# Canis lupus MANF Mesencephalic astrocyte derived neurotrophic factor

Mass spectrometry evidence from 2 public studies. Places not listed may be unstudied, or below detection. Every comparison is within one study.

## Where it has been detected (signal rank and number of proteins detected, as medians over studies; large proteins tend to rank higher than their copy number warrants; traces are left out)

- endothelial colony-forming cells — rank 860 of 7200 (1 study)
- MDCK cells (Canis lupus familiaris with Influenza A virus) — rank 840 of 1300 (1 study)
- SI-6 cells (Canis lupus familiaris with Influenza A virus) — rank 880 of 1300 (1 study)